Proteome of human non-tumour colon mucosa adjacent to colorectal tumours [1-218 of 1744]

Colon tissue taken next to colorectal lesions, used as the healthy reference for the matched tumour tissue, was homogenised whole and analysed by label-free shotgun proteomics. Adjacent mucosa is the usual stand-in for normal colon in tumour studies, though it can carry field changes from the nearby lesion. The tissue contains surface epithelium together with the underlying connective tissue, smooth muscle and blood vessels.

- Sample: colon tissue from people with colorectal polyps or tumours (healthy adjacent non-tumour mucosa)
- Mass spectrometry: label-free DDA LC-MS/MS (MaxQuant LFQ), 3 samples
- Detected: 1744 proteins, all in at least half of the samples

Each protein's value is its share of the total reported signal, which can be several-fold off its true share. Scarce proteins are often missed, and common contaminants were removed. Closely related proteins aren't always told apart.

ACTB/ACTG1 (Actin, cytoplasmic 1) [P60709]: 6.2%; HBB (Hemoglobin subunit beta) [P68871]: 4.7%; ALB (Albumin) [P02768]: 4.4%; HBA1 (Hemoglobin subunit alpha) [P69905]: 3.1%; KRT8 (Keratin, type II cytoskeletal 8) [P05787]: 3.1%; H4C1 (Histone H4) [P62805]: 3%; ACTA2 (Actin, aortic smooth muscle) [P62736]: 2.3%; VIM (Vimentin) [P08670]: 2.1%; COL6A3 (Collagen alpha-3(VI) chain) [P12111]: 2%; KRT19 (Keratin, type I cytoskeletal 19) [P08727]: 1.8%; H3-7 (Histone H3-7) [Q5TEC6]: 1.4%; H2BC13/H2BC14/H2BC15/… (Histone H2B type 1-L) [Q99880]: 1.3%; DES (Desmin) [P17661]: 1.2%; H2AC14/H2AC12/H2AJ/… (Histone H2A type 1-J) [Q99878]: 1.2%; TAGLN (Transgelin) [Q01995]: 1.1%; LMNA (Prelamin-A/C) [P02545]: 0.97%; FCGBP (IgGFc-binding protein) [Q9Y6R7]: 0.95%; FLNA (Filamin-A) [P21333]: 0.91%; EEF1A1P5/EEF1A1 (Putative elongation factor 1-alpha-like 3) [Q5VTE0]: 0.73%; TUBA1B (Tubulin alpha-1B chain) [P68363]: 0.65%; KRT18 (Keratin, type I cytoskeletal 18) [P05783]: 0.63%; ATP5F1B (ATP synthase F(1) complex subunit beta, mitochondrial) [P06576]: 0.62%; COL6A1 (Collagen alpha-1(VI) chain) [P12109]: 0.62%.
FBN1 (Fibrillin-1) [P35555]: 0.61%; ANXA2/ANXA2P2 (Annexin A2) [P07355]: 0.61%; ATP5F1A (ATP synthase F(1) complex subunit alpha, mitochondrial) [P25705]: 0.54%; TPM2 (Tropomyosin beta chain) [P07951]: 0.51%; MUC2 (Mucin-2) [Q02817]: 0.51%; IGHG1 (Immunoglobulin heavy constant gamma 1) [P01857]: 0.48%; COL6A2 (Collagen alpha-2(VI) chain) [P12110]: 0.46%; GAPDH (Glyceraldehyde-3-phosphate dehydrogenase) [P04406]: 0.43%; ACTN4 (Alpha-actinin-4) [O43707]: 0.42%; CKB (Creatine kinase B-type) [P12277]: 0.41%; H1-4 (Histone H1.4) [P10412]: 0.4%; LGALS4 (Galectin-4) [P56470]: 0.4%; S100A6 (Protein S100-A6) [P06703]: 0.38%; VCL (Vinculin) [P18206]: 0.37%; PKM (Pyruvate kinase PKM) [P14618]: 0.36%; TUBB4B (Tubulin beta-4B chain) [P68371]: 0.35%; RPS27A (Ubiquitin-ribosomal protein eS31 fusion protein) [P62979]: 0.35%; IGHA1 (Immunoglobulin heavy constant alpha 1) [P01876]: 0.35%; CA1 (Carbonic anhydrase 1) [P00915]: 0.33%; MYL6 (Myosin light polypeptide 6) [P60660]: 0.32%; HSP90B1 (Endoplasmin) [P14625]: 0.31%; MYH9 (Myosin-9) [P35579]: 0.31%; PPIA (Peptidyl-prolyl cis-trans isomerase A) [P62937]: 0.31%.
HSPG2 (Basement membrane-specific heparan sulfate proteoglycan core protein) [P98160]: 0.31%; COL1A2 (Collagen alpha-2(I) chain) [P08123]: 0.31%; YWHAE (14-3-3 protein epsilon) [P62258]: 0.31%; AGR2 (Anterior gradient protein 2 homolog) [O95994]: 0.29%; ALDOA (Fructose-bisphosphate aldolase A) [P04075]: 0.28%; COL14A1 (Collagen alpha-1(XIV) chain) [Q05707]: 0.27%; HSP90AA1 (Heat shock protein HSP 90-alpha) [P07900]: 0.27%; HNRNPA2B1 (Heterogeneous nuclear ribonucleoproteins A2/B1) [P22626]: 0.26%; TPI1 (Triosephosphate isomerase) [P60174]: 0.26%; ADH1B (All-trans-retinol dehydrogenase [NAD(+)] ADH1B) [P00325]: 0.25%; CLCA1 (Calcium-activated chloride channel regulator 1) [A8K7I4]: 0.25%; MYL9 (Myosin regulatory light polypeptide 9) [P24844]: 0.25%; MDH2 (Malate dehydrogenase, mitochondrial) [P40926]: 0.24%; TPM1 (Tropomyosin 1) [Q6ZN40]: 0.24%; HSPA1B/HSPA1A (Heat shock 70 kDa protein 1B) [P0DMV9]: 0.24%; HSPD1 (60 kDa heat shock protein, mitochondrial) [P10809]: 0.24%; CNN1 (Calponin-1) [P51911]: 0.24%; ANXA5 (Annexin A5) [P08758]: 0.23%; CFL1 (Cofilin-1) [P23528]: 0.23%; CSE1L (Exportin-2) [P55060]: 0.23%; HSPA8 (Heat shock cognate 71 kDa protein) [P11142]: 0.23%; ENO1 (Alpha-enolase) [P06733]: 0.22%; KRT20 (Keratin, type I cytoskeletal 20) [P35900]: 0.22%.
TF (Serotransferrin) [P02787]: 0.22%; PRDX1 (Peroxiredoxin-1) [Q06830]: 0.21%; EEF2 (Elongation factor 2) [P13639]: 0.21%; HSPA5 (Endoplasmic reticulum chaperone BiP) [P11021]: 0.21%; PDIA3 (Protein disulfide-isomerase A3) [P30101]: 0.21%; LDHA (L-lactate dehydrogenase A chain) [P00338]: 0.21%; MYH11 (Myosin-11) [P35749]: 0.21%; CCDC158 (Coiled-coil domain-containing protein 158) [Q5M9N0]: 0.2%; PGK1 (Phosphoglycerate kinase 1) [P00558]: 0.2%; PFN1 (Profilin-1) [P07737]: 0.2%; PAFAH1B3 (Platelet-activating factor acetylhydrolase IB subunit alpha1) [Q15102]: 0.2%; HNRNPK (Heterogeneous nuclear ribonucleoprotein K) [P61978]: 0.2%; GSN (Gelsolin) [P06396]: 0.2%; YWHAZ (14-3-3 protein zeta/delta) [P63104]: 0.19%; CLTC (Clathrin heavy chain 1) [Q00610]: 0.19%; IGKC (Immunoglobulin kappa constant) [P01834]: 0.19%; SLC25A5 (ADP/ATP translocase 2) [P05141]: 0.18%; ANXA6 (Annexin A6) [P08133]: 0.18%; HSPB1 (Heat shock protein beta-1) [P04792]: 0.18%; COL1A1 (Collagen alpha-1(I) chain) [P02452]: 0.17%; IDH2 (Isocitrate dehydrogenase [NADP], mitochondrial) [P48735]: 0.17%; TLN1 (Talin-1) [Q9Y490]: 0.16%; ATP1A1 (Sodium/potassium-transporting ATPase subunit alpha-1) [P05023]: 0.16%.
FN1 (Fibronectin) [P02751]: 0.16%; CA2 (Carbonic anhydrase 2) [P00918]: 0.15%; CSRP1 (Cysteine and glycine-rich protein 1) [P21291]: 0.15%; PLEC (Plectin) [Q15149]: 0.15%; ACO2 (Aconitate hydratase, mitochondrial) [Q99798]: 0.15%; PRDX6 (Peroxiredoxin-6) [P30041]: 0.15%; FGA (Fibrinogen alpha chain) [P02671]: 0.15%; AOC3 (Amine oxidase [copper-containing] 3) [Q16853]: 0.15%; LGALS3 (Galectin-3) [P17931]: 0.14%; TUFM (Elongation factor Tu, mitochondrial) [P49411]: 0.14%; FHL1 (Four and a half LIM domains protein 1) [Q13642]: 0.14%; MVP (Major vault protein) [Q14764]: 0.14%; FABP1 (Fatty acid-binding protein, liver) [P07148]: 0.14%; C3 (Complement C3) [P01024]: 0.13%; CALD1 (Caldesmon) [Q05682]: 0.13%; ACTN1 (Alpha-actinin-1) [P12814]: 0.13%; HNRNPC (Heterogeneous nuclear ribonucleoproteins C1/C2) [P07910]: 0.13%; IGLC3/IGLC2/IGLC6/… (Immunoglobulin lambda constant 3) [P0DOY3]: 0.13%; UQCRC1 (Cytochrome b-c1 complex subunit 1, mitochondrial) [P31930]: 0.13%; EMILIN1 (EMILIN-1) [Q9Y6C2]: 0.13%; PEBP1 (Phosphatidylethanolamine-binding protein 1) [P30086]: 0.13%; PRDX5 (Peroxiredoxin-5, mitochondrial) [P30044]: 0.13%; NCL (Nucleolin) [P19338]: 0.13%.
SPTAN1 (Spectrin alpha chain, non-erythrocytic 1) [Q13813]: 0.13%; DCN (Decorin) [P07585]: 0.12%; GDI2 (Rab GDP dissociation inhibitor beta) [P50395]: 0.12%; P4HB (Protein disulfide-isomerase) [P07237]: 0.12%; PYGB (Glycogen phosphorylase, brain form) [P11216]: 0.12%; RPS3 (Small ribosomal subunit protein uS3) [P23396]: 0.12%; FGG (Fibrinogen gamma chain) [P02679]: 0.12%; TXNDC5 (Thioredoxin domain-containing protein 5) [Q8NBS9]: 0.12%; IQGAP1 (Ras GTPase-activating-like protein IQGAP1) [P46940]: 0.12%; TPSAB1/TPSB2 (Tryptase alpha/beta-1) [Q15661]: 0.12%; RPL4 (Large ribosomal subunit protein uL4) [P36578]: 0.12%; PHB1 (Prohibitin 1) [P35232]: 0.12%; HNRNPM (Heterogeneous nuclear ribonucleoprotein M) [P52272]: 0.12%; HMGB1/HMGB1P1 (High mobility group protein B1) [P09429]: 0.12%; SPTBN1 (Spectrin beta chain, non-erythrocytic 1) [Q01082]: 0.12%; ITLN1 (Intelectin-1) [Q8WWA0]: 0.12%; PRDX2 (Peroxiredoxin-2) [P32119]: 0.11%; HBD (Hemoglobin subunit delta) [P02042]: 0.11%; GSTP1 (Glutathione S-transferase P) [P09211]: 0.11%; HADHA (Trifunctional enzyme subunit alpha, mitochondrial) [P40939]: 0.11%; PHB2 (Prohibitin-2) [Q99623]: 0.11%; HNRNPU (Heterogeneous nuclear ribonucleoprotein U) [Q00839]: 0.11%; MYH14 (Myosin-14) [Q7Z406]: 0.11%.
MT-CO2 (Cytochrome c oxidase subunit 2) [P00403]: 0.11%; HNRNPA3 (Heterogeneous nuclear ribonucleoprotein A3) [P51991]: 0.11%; MSN (Moesin) [P26038]: 0.11%; LMNB1 (Lamin-B1) [P20700]: 0.11%; ANXA1 (Annexin A1) [P04083]: 0.11%; SERPINA1 (Alpha-1-antitrypsin) [P01009]: 0.11%; ALDH2 (Aldehyde dehydrogenase, mitochondrial) [P05091]: 0.11%; CALM2 (Calmodulin) [E7EMB3]: 0.11%; FLNB (Filamin-B) [O75369]: 0.1%; OGN (Mimecan) [P20774]: 0.1%; FGB (Fibrinogen beta chain) [P02675]: 0.1%; GOT2 (Aspartate aminotransferase, mitochondrial) [P00505]: 0.1%; TUBB (Tubulin beta chain) [P07437]: 0.1%; CAVIN1 (Caveolae-associated protein 1) [Q6NZI2]: 0.1%; APOA1 (Apolipoprotein A-I) [P02647]: 0.1%; MAOA (Amine oxidase [flavin-containing] A) [P21397]: 0.1%; COX4I1 (Cytochrome c oxidase subunit 4 isoform 1, mitochondrial) [P13073]: 0.1%; SELENBP1 (Methanethiol oxidase) [Q13228]: 0.1%; CMA1 (Chymase) [P23946]: 0.1%; RPS9 (Small ribosomal subunit protein uS4) [P46781]: 0.1%; PCBP1 (Poly(rC)-binding protein 1) [Q15365]: 0.099%; RPSA (Small ribosomal subunit protein uS2) [P08865]: 0.098%; LUM (Lumican) [P51884]: 0.098%.
TAGLN2 (Transgelin-2) [P37802]: 0.098%; SUCLG2 (Succinate--CoA ligase [GDP-forming] subunit beta, mitochondrial) [Q96I99]: 0.098%; CPA3 (Mast cell carboxypeptidase A) [P15088]: 0.096%; RPS3A (Small ribosomal subunit protein eS1) [P61247]: 0.095%; RPL18 (Large ribosomal subunit protein eL18) [Q07020]: 0.095%; EIF4A1 (Eukaryotic initiation factor 4A-I) [P60842]: 0.094%; RPS11 (Small ribosomal subunit protein uS17) [P62280]: 0.094%; HSP90AB1 (Heat shock protein HSP 90-beta) [P08238]: 0.093%; LDHB (L-lactate dehydrogenase B chain) [P07195]: 0.093%; UQCRC2 (Cytochrome b-c1 complex subunit 2, mitochondrial) [P22695]: 0.092%; LCP1 (Plastin-2) [P13796]: 0.092%; HNRNPA1/HNRNPA1L2 (Heterogeneous nuclear ribonucleoprotein A1) [P09651]: 0.092%; CDH17 (Cadherin-17) [Q12864]: 0.091%; NME2/NME2P1 (Nucleoside diphosphate kinase B) [P22392]: 0.091%; RRBP1 (Ribosome-binding protein 1) [Q9P2E9]: 0.09%; HMGCS2 (Hydroxymethylglutaryl-CoA synthase, mitochondrial) [P54868]: 0.09%; PPIB (Peptidyl-prolyl cis-trans isomerase B) [P23284]: 0.09%; VCP (Transitional endoplasmic reticulum ATPase) [P55072]: 0.09%; ATP5PO (ATP synthase peripheral stalk subunit OSCP, mitochondrial) [P48047]: 0.088%; H2BC21/H2BC3/H2BC17/… (Histone H2B type 2-E) [Q16778]: 0.088%; WDR1 (WD repeat-containing protein 1) [O75083]: 0.088%; ARF4 (ADP-ribosylation factor 4) [P18085]: 0.086%; GANAB (Neutral alpha-glucosidase AB) [Q14697]: 0.086%.
ANXA4 (Annexin A4) [P09525]: 0.086%; RPL7A (Large ribosomal subunit protein eL8) [P62424]: 0.085%; GPI (Glucose-6-phosphate isomerase) [P06744]: 0.085%; HSPA9 (Stress-70 protein, mitochondrial) [P38646]: 0.085%; CKMT1A (Creatine kinase U-type, mitochondrial) [P12532]: 0.085%; CHGA (Chromogranin-A) [P10645]: 0.084%; H1-5 (Histone H1.5) [P16401]: 0.084%; MYO6 (Unconventional myosin-VI) [Q9UM54]: 0.084%; TGM2 (Protein-glutamine gamma-glutamyltransferase 2) [P21980]: 0.083%; ETHE1 (Persulfide dioxygenase ETHE1, mitochondrial) [O95571]: 0.082%; RPS4X (Small ribosomal subunit protein eS4, X isoform) [P62701]: 0.082%; RPL7 (Large ribosomal subunit protein uL30) [P18124]: 0.08%; CLIC1 (Chloride intracellular channel protein 1) [O00299]: 0.08%; YWHAB (14-3-3 protein beta/alpha) [P31946]: 0.079%; CANX (Calnexin) [P27824]: 0.079%; RPL13 (Large ribosomal subunit protein eL13) [P26373]: 0.079%; CAP1 (Adenylyl cyclase-associated protein 1) [Q01518]: 0.079%; PGM5 (Phosphoglucomutase-like protein 5) [Q15124]: 0.079%; ALDH1A1 (Aldehyde dehydrogenase 1A1) [P00352]: 0.078%; RPL6 (Large ribosomal subunit protein eL6) [Q02878]: 0.078%; UGDH (UDP-glucose 6-dehydrogenase) [O60701]: 0.078%; RACK1 (Small ribosomal subunit protein RACK1) [P63244]: 0.077%; TGFBI (Transforming growth factor-beta-induced protein ig-h3) [Q15582]: 0.077%.
PDIA6 (Protein disulfide-isomerase A6) [Q15084]: 0.077%; CTNNA1 (Catenin alpha-1) [P35221]: 0.077%; RPS8 (Small ribosomal subunit protein eS8) [P62241]: 0.076%; TPM3 (Tropomyosin alpha-3 chain) [P06753]: 0.076%; CALR (Calreticulin) [P27797]: 0.076%; NANS (N-acetylneuraminate-9-phosphate synthase) [Q9NR45]: 0.076%; LGALS1 (Galectin-1) [P09382]: 0.076%; DYNC1H1 (Cytoplasmic dynein 1 heavy chain 1) [Q14204]: 0.076%; TALDO1 (Transaldolase) [P37837]: 0.076%; DDX17 (Probable ATP-dependent RNA helicase DDX17) [Q92841]: 0.075%; JUP (Junction plakoglobin) [P14923]: 0.075%.

Colonic epithelium is well represented by keratins 8, 18 and 19, the goblet-cell products mucin-2, IgGFc-binding protein and AGR2, and the colonocyte proteins galectin-4 and carbonic anhydrase 1. Smooth-muscle actin, desmin and transgelin point to the muscular layers, and collagen VI chains and fibrillin-1 to connective tissue. Haemoglobin chains and albumin rank near the top, so much of the signal reflects blood and plasma held in the tissue. Values are shares of the total protein signal, not absolute amounts.